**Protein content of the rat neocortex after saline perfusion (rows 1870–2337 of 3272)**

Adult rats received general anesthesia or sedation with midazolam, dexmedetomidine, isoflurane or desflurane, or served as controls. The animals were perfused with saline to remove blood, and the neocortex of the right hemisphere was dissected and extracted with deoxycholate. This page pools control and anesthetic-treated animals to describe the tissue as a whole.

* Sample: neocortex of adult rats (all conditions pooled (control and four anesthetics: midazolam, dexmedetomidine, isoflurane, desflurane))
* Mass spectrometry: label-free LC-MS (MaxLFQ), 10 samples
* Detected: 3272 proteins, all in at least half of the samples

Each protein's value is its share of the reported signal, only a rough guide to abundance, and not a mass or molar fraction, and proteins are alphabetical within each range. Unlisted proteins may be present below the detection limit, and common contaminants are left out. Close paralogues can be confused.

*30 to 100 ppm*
* Acaa1a/Acaa1b – 3-ketoacyl-CoA thiolase A, peroxisomal
* Acss1 – Acetyl-coenzyme A synthetase
* Adprh – ADP-ribosylhydrolase ARH1
* Alyref – Aly/REF export factor
* Ankmy2 – Ankyrin repeat and MYND domain-containing protein 2
* Armc10 – Armadillo repeat-containing protein 10
* Armt1 – Damage-control phosphatase ARMT1
* Bag6 – Large proline-rich protein BAG6
* Ccdc177 – Coiled-coil domain containing 177
* Clasp1 – Cytoplasmic linker associated protein 1
* Clint1 – Enthoprotin
* Cmas – N-acylneuraminate cytidylyltransferase
* Cnr1 – Cannabinoid receptor 1
* Coasy – Bifunctional coenzyme A synthase
* Comtd1 – Catechol-O-methyltransferase domain containing 1
* Copg1 – Coatomer subunit gamma-1
* Cpne4 – Copine-4
* Crkl – Crk-like protein
* Cyld – Ubiquitin carboxyl-terminal hydrolase CYLD
* Eif3l – Eukaryotic translation initiation factor 3 subunit L
* Emc1 – ER membrane protein complex subunit 1
* Eri3 – ERI1 exoribonuclease family member 3
* Fdxr – NADPH:adrenodoxin oxidoreductase, mitochondrial
* Galk1 – Galactokinase
* Gdpd1 – Lysophospholipase D GDPD1
* Gga3 – ADP-ribosylation factor-binding protein GGA3
* Gmppb
* Gsta4 – Glutathione S-transferase alpha-4
* Gstk1 – Glutathione S-transferase kappa 1
* H1-5 – Histone H1.5
* Kalrn – Kalirin
* Khdrbs3 – KH domain-containing, RNA-binding, signal transduction-associated protein 3
* Kyat1 – Kynurenine--oxoglutarate transaminase 1
* Lrrc47 – Leucine rich repeat containing 47
* Lrrc8a – Volume-regulated anion channel subunit LRRC8A
* M6pr – Cation-dependent mannose-6-phosphate receptor
* Mccc1 – Methylcrotonoyl-CoA carboxylase subunit alpha, mitochondrial
* Mlec – Malectin
* Myh14 – Myosin heavy chain 14
* Nit1 – Deaminated glutathione amidase
* Nmral1 – NmrA-like family domain-containing protein 1
* Nrn1 – Neuritin
* Pdcd6 – Programmed cell death protein 6
* Pdia4 – Protein disulfide-isomerase A4
* Plxnb1 – Plexin-B1
* Pnpt1 – Polyribonucleotide nucleotidyltransferase 1, mitochondrial
* Prpf8 – Pre-mRNA-processing-splicing factor 8
* Ptbp2 – Polypyrimidine tract-binding protein 2
* Ptges2 – Prostaglandin E synthase 2
* Rab3gap1 – Rab3 GTPase-activating protein catalytic subunit
* Rps29 – Small ribosomal subunit protein uS14
* Ruvbl2 – RuvB-like helicase
* Sema7a – Semaphorin-7A
* Smpd3 – Sphingomyelin phosphodiesterase 3
* Sorbs1 – Sorbin and SH3 domain containing 1
* Strn3 – Striatin-3
* Tanc2 – Protein TANC2
* Tiam2 – TIAM Rac1 associated GEF 2
* Tjp2 – Tight junction protein 2
* Tmem33 – Transmembrane protein 33
* Tmt1a – Thiol methyltransferase 1A
* Tmx2 – Thioredoxin-related transmembrane protein 2
* Tnpo3 – Transportin 3
* Tppp3 – Tubulin polymerization-promoting protein family member 3
* Tra2b – Transformer-2 protein homolog beta
* Ttc7b – Tetratricopeptide repeat domain 7B
* Ube2i – SUMO-conjugating enzyme UBC9

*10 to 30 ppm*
* Abca8a – ATP-binding cassette, subfamily A (ABC1), member 8a
* Abcb1a – P-type phospholipid transporter
* Abcb7 – Iron-sulfur clusters transporter ABCB7, mitochondrial
* Abcd3 – ATP-binding cassette sub-family D member 3
* Abhd11 – sn-1-specific diacylglycerol lipase ABHD11
* Abhd14b – Putative protein-lysine deacylase ABHD14B
* Abhd6 – Monoacylglycerol lipase ABHD6
* Acaca – Acetyl-CoA carboxylase 1
* Acan – Aggrecan core protein
* Acbd6 – Acyl-CoA-binding domain-containing protein 6
* Acot2/Acot1 – Acyl-coenzyme A thioesterase 2, mitochondrial
* Actl6b – Actin-like protein 6B
* Acyp1 – Acylphosphatase
* Adam11 – ADAM metallopeptidase domain 11
* Adcyap1r1 – Pituitary adenylate cyclase-activating polypeptide type I receptor
* Adissp – Adipose-secreted signaling protein
* Adprs – ADP-ribosylhydrolase ARH3
* Adrm1 – Proteasomal ubiquitin receptor ADRM1
* Agpat3 – 1-acylglycerol-3-phosphate O-acyltransferase 3
* Ahcyl2 – Adenosylhomocysteinase
* Aifm3 – Apoptosis-inducing factor 3
* Aimp2 – Aminoacyl tRNA synthase complex-interacting multifunctional protein 2
* Aip – AH receptor-interacting protein
* Ajm1 – Apical junction component 1 homolog
* Akap7 – A-kinase anchor protein 7 isoforms delta and gamma
* Alad – Delta-aminolevulinic acid dehydratase
* Ampd3 – AMP deaminase 3
* Ank1 – Ankyrin 1
* Ankfy1 – Rabankyrin-5
* Ap3s1 – Adaptor related protein complex 3 subunit sigma 1
* Apba1 – Amyloid-beta A4 precursor protein-binding family A member 1
* Aplp1 – Amyloid beta precursor like protein 1
* Apmap – Adipocyte plasma membrane-associated protein
* Apod – Apolipoprotein D
* Arf4 – ADP-ribosylation factor 4
* Arfgef1 – Brefeldin A-inhibited guanine nucleotide-exchange protein 1
* Arfgef2 – Brefeldin A-inhibited guanine nucleotide-exchange protein 2
* Arfip2 – Arfaptin-2
* Arhgef9 – Rho guanine nucleotide exchange factor 9
* Arsb – Arylsulfatase B
* Asns – Asparagine synthetase [glutamine-hydrolyzing]
* Atg3 – Ubiquitin-like-conjugating enzyme ATG3
* Atg7 – Ubiquitin-like modifier-activating enzyme ATG7
* Atp2c1 – Calcium-transporting ATPase type 2C member 1
* Atp9a – Phospholipid-transporting ATPase
* Atxn2l – Atxn2l protein
* Bckdhb – 2-oxoisovalerate dehydrogenase subunit beta, mitochondrial
* Bcl2l13 – Bcl2-like 13
* Bles03 – UPF0696 protein C11orf68 homolog
* Bphl – Biphenyl hydrolase-like (Serine hydrolase)
* Bpnt2 – Golgi-resident adenosine 3',5'-bisphosphate 3'-phosphatase
* Braf – non-specific serine/threonine protein kinase
* Btf3 – Transcription factor BTF3
* Cab39l – Calcium binding protein 39-like
* Cacna1b – Voltage-dependent N-type calcium channel subunit alpha-1B
* Cadps2 – Calcium dependent secretion activator 2
* Camsap3 – Calmodulin regulated spectrin-associated protein family, member 3
* Carhsp1 – Calcium-regulated heat stable protein 1
* Carm1 – Translocase of inner mitochondrial membrane 29
* Cast – Calpastatin
* Cat – Catalase
* Cav1 – Caveolin-1
* Ccar2 – Cell cycle and apoptosis regulator 2
* Ccdc136 – Coiled-coil domain containing 136
* Ccdc191 – Coiled-coil domain containing 191
* Ccdc47 – PAT complex subunit CCDC47
* Ccdc6 – Coiled-coil domain containing 6
* Ccsap
* Cd151 – CD151 antigen
* Cd34 – CD34 antigen isoform 2
* Cdc42ep4 – CDC42 effector protein 4
* Cdk18 – Cyclin-dependent kinase 18
* Cdv3 – Protein CDV3 homolog
* Cetn2 – Centrin 2
* Chgb – Secretogranin-1
* Chkb – Choline/ethanolamine kinase
* Chp1 – Calcineurin B homologous protein 1
* Ciapin1 – Anamorsin
* Cirbp – Cold-inducible RNA-binding protein
* Cisd3 – CDGSH iron sulfur domain 3
* Clec2l – C-type lectin domain family 2 member L
* Clip1 – CAP-Gly domain-containing linker protein 1
* Clpp – ATP-dependent Clp protease proteolytic subunit
* Clstn1 – Calsyntenin-1
* Cmbl – Carboxymethylenebutenolidase homolog
* Cmpk2 – UMP-CMP kinase 2, mitochondrial
* Cmtm5 – CKLF-like MARVEL transmembrane domain containing 5
* Cnpy2 – Canopy FGF signaling regulator 2
* Cops8 – COP9 signalosome complex subunit 8
* Coq9 – Ubiquinone biosynthesis protein COQ9, mitochondrial
* Coro7 – Coronin-7
* Cplx3 – Complexin 3
* Cpm
* Cpne1 – Copine-1
* Cpne7 – Copine-7
* Cpq – Carboxypeptidase Q
* Cryl1 – Lambda-crystallin homolog
* Csnk1d – Casein kinase I isoform delta
* Ctsl – Procathepsin L
* Cul4b – Cullin-4B
* Cygb – Cytoglobin
* Czib – CXXC motif containing zinc binding protein
* Daam1 – Dishevelled associated activator of morphogenesis 1
* Dazap1 – DAZ-associated protein 1
* Dctn6
* Dcun1d1 – DCN1-like protein
* Ddx19a
* Dgkh – Diacylglycerol kinase
* Dgkz – Diacylglycerol kinase zeta
* Dip2a – Disco-interacting protein 2 homolog A
* Dmd – Dystrophin
* Dnaja3 – DnaJ homolog subfamily A member 3, mitochondrial
* Dnajb1 – DnaJ (Hsp40) homolog, subfamily B, member 1 (Predicted), isoform CRA_b
* Dnajb4 – DnaJ heat shock protein family (Hsp40) member B4
* Dnajb6 – DnaJ homolog subfamily B member 6
* Dnal1 – Dynein axonemal light chain 1
* Dock3 – Dedicator of cyto-kinesis 3
* Drg2 – Developmentally regulated GTP binding protein 2
* Dynlt3 – Dynein light chain Tctex-type 3
* Echdc1 – Ethylmalonyl-CoA decarboxylase
* Eftud2 – 116 kDa U5 small nuclear ribonucleoprotein component
* Eif1 – Eukaryotic translation initiation factor 1
* Eif3d – Eukaryotic translation initiation factor 3 subunit D
* Eif3f – Eukaryotic translation initiation factor 3 subunit F
* Eif3g – Eukaryotic translation initiation factor 3 subunit G
* Eif3i – Eukaryotic translation initiation factor 3 subunit I
* Eif3m – Eukaryotic translation initiation factor 3 subunit M
* Eif4a3 – Eukaryotic initiation factor 4A-III
* Eif4g2
* Eipr1 – EARP and GARP complex-interacting protein 1
* Elfn2 – Extracellular leucine-rich repeat and fibronectin type III domain containing 2
* Elp2 – Elongator complex protein 2
* Elp3 – Elongator complex protein 3
* Emb – Embigin
* Eml1 – Echinoderm microtubule-associated protein-like 1
* Enah – Protein enabled homolog
* Endod1 – Endonuclease domain containing 1
* Ergic1 – Endoplasmic reticulum-Golgi intermediate compartment protein
* Ero1a – ERO1-like protein alpha
* Etf1 – Eukaryotic peptide chain release factor subunit 1
* Evl – Ena/VASP-like protein
* Ewsr1 – RNA-binding protein EWS
* Exoc1 – Exocyst complex component 1
* Exoc7 – Exocyst complex component 7
* Fam114a2 – Family with sequence similarity 114, member A2
* Fam131b – Protein FAM131B
* Fam169a – Family with sequence similarity 169, member A
* Fam210a – Protein FAM210A
* Fam81a – Protein FAM81A
* Fam98b – Family with sequence similarity 98, member B
* Farsa – Phenylalanine--tRNA ligase alpha subunit
* Fau – Small ribosomal subunit protein eS30
* Fdps – Farnesyl pyrophosphate synthase
* Fhl1 – Four and a half LIM domains protein 1
* Flad1
* Fry – FRY microtubule binding protein
* Fxn – Frataxin, mitochondrial
* Fyn – Tyrosine-protein kinase Fyn
* Gaa – Lysosomal alpha-glucosidase
* Gabra2 – Gamma-aminobutyric acid receptor subunit alpha-2
* Gabrb3 – Gamma-aminobutyric acid receptor subunit beta-3
* Gak – Cyclin-G-associated kinase
* Gapvd1 – GTPase activating protein and VPS9 domains 1
* Gatd1 – Glutamine amidotransferase-like class 1 domain-containing protein 1
* Gba – Glucosylceramidase
* Gcdh – Glutaryl-CoA dehydrogenase, mitochondrial
* Gdpd2 – Glycerophosphodiester phosphodiesterase domain containing 2
* Gfm1 – Elongation factor G, mitochondrial
* Gfus – GDP-L-fucose synthase
* Gipc1 – PDZ domain-containing protein GIPC1
* Gjc3 – Gap junction protein
* Gk – Glycerol kinase
* Glrx5 – Glutaredoxin-related protein 5, mitochondrial
* Gmds – GDP-mannose 4,6 dehydratase
* Gnai3 – Guanine nucleotide-binding protein G(i) subunit alpha-3
* Gnb4 – Guanine nucleotide-binding protein subunit beta-4
* Gnpda2 – Glucosamine-6-phosphate isomerase
* Grhpr – Glyoxylate reductase/hydroxypyruvate reductase
* Gsta6 – Glutathione S-transferase A6
* Gucy1a1 – Guanylate cyclase soluble subunit alpha-1
* Gucy1a2 – Guanylate cyclase soluble subunit alpha-2
* Gyg1 – Glycogenin-1
* Hcn1 – Potassium/sodium hyperpolarization-activated cyclic nucleotide-gated channel 1
* Hdac11 – Histone deacetylase 11
* Heatr5b – HEAT repeat-containing protein 5B
* Hecw2 – HECT-type E3 ubiquitin transferase
* Hnrnpf – Heterogeneous nuclear ribonucleoprotein F
* Hnrnph3 – Heterogeneous nuclear ribonucleoprotein H3
* Hsdl1 – Inactive hydroxysteroid dehydrogenase-like protein 1
* Hspa12b – Heat shock protein family A (Hsp70) member 12B
* Hspa1b/Hspa1a – Heat shock 70 kDa protein 1B
* Hspa2 – Heat shock-related 70 kDa protein 2
* Htra2 – Serine protease HTRA2, mitochondrial
* Igsf21 – Immunoglobulin superfamily member 21
* Ildr2 – Immunoglobulin-like domain containing receptor 2
* Inpp1
* Isca2 – Iron-sulfur cluster assembly 2
* Iscu – Iron-sulfur cluster assembly enzyme ISCU
* Itgb1 – Integrin beta-1
* Itgb8 – Integrin beta
* Kcnd2 – A-type voltage-gated potassium channel KCND2
* Kcnip4 – Kv channel-interacting protein 4
* Kcnj10 – ATP-sensitive inward rectifier potassium channel 10
* Kif3a – Kinesin-like protein
* Lamp1 – Lysosome-associated membrane glycoprotein 1
* Lamtor1 – Ragulator complex protein LAMTOR1
* Lcmt1 – Leucine carboxyl methyltransferase 1
* Lcp1 – Lymphocyte cytosolic protein 1
* Limd2 – LIM domain-containing protein 2
* Lman2 – Lman2 protein
* Lmo7 – LIM domain 7
* Lnpk – Endoplasmic reticulum junction formation protein lunapark
* LOC501282
* Lrba – Lipopolysaccharide-responsive and beige-like anchor protein
* Lrrk2 – non-specific serine/threonine protein kinase
* Lynx1 – Ly-6/neurotoxin-like protein 1
* Magi1 – Membrane-associated guanylate kinase, WW and PDZ domain-containing protein 1
* Magi2 – Membrane-associated guanylate kinase, WW and PDZ domain-containing protein 2
* Man2c1 – Alpha-mannosidase 2C1
* Manf – Mesencephalic astrocyte-derived neurotrophic factor
* Map2k6 – mitogen-activated protein kinase kinase
* Map7d2 – MAP7 domain-containing protein 2
* Mblac2 – Acyl-coenzyme A thioesterase MBLAC2
* Mdp1 – Magnesium-dependent phosphatase 1
* Mecr – Enoyl-[acyl-carrier-protein] reductase, mitochondrial
* Mlc1 – Modulator of VRAC current 1
* Mtdh – Protein LYRIC
* Mtx3
* Naa15 – N(alpha)-acetyltransferase 15, NatA auxiliary subunit
* Nedd4l – HECT-type E3 ubiquitin transferase
* Nfs1 – Cysteine desulfurase
* Nlrx1 – NLR family member X1
* Nmt2 – Glycylpeptide N-tetradecanoyltransferase
* Nomo1 – Nodal modulator 1
* Nos1 – Nitric oxide synthase 1
* Nploc4 – Nuclear protein localization protein 4 homolog
* Nt5c2 – Cytosolic purine 5'-nucleotidase
* Nudt11 – Diphosphoinositol polyphosphate phosphohydrolase 3-alpha
* Oxsm – 3-oxoacyl-[acyl-carrier-protein] synthase, mitochondrial
* Pafah1b3 – Platelet-activating factor acetylhydrolase IB subunit alpha1
* Paip1 – Polyadenylate-binding protein-interacting protein 1
* Paxip1 – PAX-interacting protein 1
* Pcbp3 – Poly(RC) binding protein 3
* Pcyt2 – Ethanolamine-phosphate cytidylyltransferase
* Pdcd10 – Programmed cell death protein 10
* Pde4d – 3',5'-cyclic-AMP phosphodiesterase 4D
* Pdlim5 – PDZ and LIM domain protein 5
* Pef1 – Peflin
* Pex19 – Peroxisomal biogenesis factor 19
* Pfdn1 – Prefoldin subunit 1
* Pfdn2 – Prefoldin subunit 2
* Pgam5 – Serine/threonine-protein phosphatase PGAM5, mitochondrial
* Pgrmc2 – Membrane-associated progesterone receptor component 2
* Pithd1
* Plcd1 – 1-phosphatidylinositol 4,5-bisphosphate phosphodiesterase delta-1
* Plcl2 – Phosphoinositide phospholipase C
* Plcxd3 – Phosphatidylinositol-specific phospholipase C, X domain containing 3
* Pmpca – Mitochondrial-processing peptidase subunit alpha
* Pnpla8 – Calcium-independent phospholipase A2-gamma
* Pon2 – Serum paraoxonase/arylesterase 2
* Ppif – Peptidyl-prolyl cis-trans isomerase F, mitochondrial
* Ppp1r1a – Protein phosphatase 1 regulatory subunit 1A
* Ppp2cb – Serine/threonine-protein phosphatase 2A catalytic subunit beta isoform
* Prmt1 – Protein arginine N-methyltransferase 1
* Prmt5 – Protein arginine N-methyltransferase 5
* Prmt8 – Protein arginine methyltransferase 8
* Prodh – Proline dehydrogenase
* Prune1 – Exopolyphosphatase PRUNE1
* Prune2 – Protein prune homolog 2
* Psd – PH and SEC7 domain-containing protein 1
* Psmd5 – 26S proteasome non-ATPase regulatory subunit 5
* Psme2 – Proteasome activator complex subunit 2
* Pten – Phosphatidylinositol 3,4,5-trisphosphate 3-phosphatase and dual-specificity protein phosphatase PTEN
* Ptgds – Prostaglandin-H2 D-isomerase
* Ptpn23 – Tyrosine-protein phosphatase non-receptor type 23
* Ptpra – Receptor-type tyrosine-protein phosphatase
* Puf60 – Poly(U)-binding-splicing factor PUF60
* Pycr3 – Pyrroline-5-carboxylate reductase 3
* Q5U2Q3 – Ester hydrolase C11orf54 homolog
* Qars1 – Glutamine--tRNA ligase
* Qki – KH domain-containing RNA-binding protein QKI
* Rab22a – RAB22A, member RAS oncogene family
* Rab23 – Ras-related protein Rab-23
* Rab39a – small monomeric GTPase
* Rab8a – Ras-related protein Rab-8A
* Rabggtb – Geranylgeranyl transferase type-2 subunit beta
* Ranbp3 – Ran-binding protein 3
* Rbbp9 – Serine hydrolase RBBP9
* Rbfox2 – RNA binding protein fox-1 homolog 2
* Rbm8a – RNA-binding protein 8A
* Rcn1 – Reticulocalbin-1
* Rdh14 – Retinol dehydrogenase 14
* Reep2 – Receptor expression-enhancing protein
* Rgs7bp – Regulator of G-protein signaling 7-binding protein
* Rheb – GTP-binding protein Rheb
* Rimbp2 – RIMS-binding protein 2
* Rin1 – Ras and Rab interactor 1
* Rmdn3 – Regulator of microtubule dynamics protein 3
* Rpl35a – Large ribosomal subunit protein eL33
* Rpl36a – Large ribosomal subunit protein eL42
* Rpl37a – Large ribosomal subunit protein eL43
* Rptor – Regulatory associated protein of MTOR, complex 1
* Rraga/RragB – Ras-related GTP-binding protein A
* S100a6 – Protein S100-A6
* S1pr1 – Sphingosine 1-phosphate receptor 1
* Sarnp – SAP domain-containing ribonucleoprotein
* Scamp3 – Secretory carrier-associated membrane protein
* Scg5 – Neuroendocrine protein 7B2
* Scn1b – Sodium channel regulatory subunit beta-1
* Scpep1 – Retinoid-inducible serine carboxypeptidase
* Scrn3 – Secernin 3
* Sdcbp – Syntenin-1
* Sdhd – Succinate dehydrogenase [ubiquinone] cytochrome b small subunit, mitochondrial
* Serinc1 – Serine incorporator 1
* Serpinb6
* Sestd1 – SEC14 domain and spectrin repeat-containing protein 1
* Sez6l2 – Seizure 6-like protein 2
* Sf1 – Splicing factor 1
* Sf3b1 – Splicing factor 3B subunit 1
* Sf3b3 – Splicing factor 3B subunit 3
* Sgsm1 – Small G protein signaling modulator 1
* Sh3glb1 – Endophilin-B1
* Shmt2 – Serine hydroxymethyltransferase
* Slc25a25 – Mitochondrial adenyl nucleotide antiporter SLC25A25
* Slc27a4 – Arachidonate--CoA ligase
* Slc2a13 – Proton myo-inositol cotransporter
* Slc30a1 – Proton-coupled zinc antiporter SLC30A1
* Slc30a9
* Slc6a9 – Sodium- and chloride-dependent glycine transporter 1
* Slc7a11
* Slc7a14 – Solute carrier family 7, member 14
* Slc7a8 – Large neutral amino acids transporter small subunit 2
* Slc9a6 – Sodium/hydrogen exchanger 6
* Slirp – SRA stem-loop-interacting RNA-binding protein, mitochondrial
* Smarcc2 – SWI/SNF related, matrix associated, actin dependent regulator of chromatin, subfamily c, member 2
* Sms – Spermine synthase
* Snrnp200 – U5 small nuclear ribonucleoprotein 200 kDa helicase
* Snrpa – U1 small nuclear ribonucleoprotein A
* Snrpb/Snrpn – Small nuclear ribonucleoprotein-associated protein B
* Snrpd1
* Snrpg – Small nuclear ribonucleoprotein G
* Snx6 – Sorting nexin
* Spag9 – C-Jun-amino-terminal kinase-interacting protein 4
* Spr – Sepiapterin reductase
* Srgap2 – SLIT-ROBO Rho GTPase-activating protein 2
* Srm – Spermidine synthase
* Srrm2 – Serine/arginine repetitive matrix 2
* Srsf4 – Serine and arginine rich splicing factor 4
* Ssbp1 – Single-stranded DNA-binding protein, mitochondrial
* Ssr1 – Translocon-associated protein subunit alpha
* Ssr4 – Translocon-associated protein subunit delta
* Stmn3 – Stathmin-3
* Stx16 – Syntaxin 16
* Susd2 – Sushi domain containing 2
* Syt3 – Synaptotagmin-3
* Tagln2 – Transgelin-2
* Tbc1d17
* Tbca – Tubulin-specific chaperone A
* Tbcd – Tubulin-specific chaperone D
* Tcp11l1 – T-complex 11 like 1
* Tfam – Transcription factor A, mitochondrial
* Tial1 – Nucleolysin TIAR
* Timm8b – Mitochondrial import inner membrane translocase subunit Tim8 B
* Tmed10 – Transmembrane emp24 domain-containing protein 10
* Tmed9 – Transmembrane emp24 domain-containing protein 9
* Tmem163 – Transmembrane protein 163
* Tmem35a – Novel acetylcholine receptor chaperone
* Tnks1bp1 – Tankyrase 1 binding protein 1
* Tomm7 – Mitochondrial import receptor subunit TOM7 homolog
* Tp53i11 – Tumor protein p53-inducible protein 11
* Tpd52l1 – TPD52 like 1
* Tpp1 – Tripeptidyl-peptidase 1
* Trappc10 – Trafficking protein particle complex subunit 10
* Trappc9 – Trafficking protein particle complex subunit 9
* Trim46 – Tripartite motif-containing protein 46
* Trim9 – E3 ubiquitin-protein ligase TRIM9
* Tsg101 – Tumor susceptibility gene 101 protein
* Tspan2 – Tetraspanin-2
* Tsr2
* Tstd3 – Thiosulfate sulfurtransferase like domain containing 3
* Txn2 – Thioredoxin, mitochondrial
* Txndc17 – Thioredoxin domain-containing protein 17
* U2af2 – Splicing factor U2AF subunit
* Uba3 – NEDD8-activating enzyme E1 catalytic subunit
* Ube2b – Ubiquitin-conjugating enzyme E2 B
* Ube2z – Ubiquitin-conjugating enzyme E2 Z
* Ube3c – Ubiquitin-protein ligase E3C
* Ubxn6 – UBX domain protein 6
* Ufc1 – Ubiquitin-fold modifier-conjugating enzyme 1
* Vamp7 – Vesicle-associated membrane protein 7
* Vbp1
* Vps13a – Vacuolar protein sorting 13 homolog A
* Vps16
* Wasf3 – Wiskott-Aldrich syndrome protein family member
* Wasl – Actin nucleation-promoting factor WASL
* Wdfy1 – WD repeat and FYVE domain-containing protein 1
* Wdfy3 – WD repeat and FYVE domain-containing protein 3
* Wipf3 – WAS/WASL-interacting protein family member 3
* Wnk2 – non-specific serine/threonine protein kinase
* Yjefn3 – YjeF N-terminal domain containing 3
* Zfp207 – RCG33491, isoform CRA_b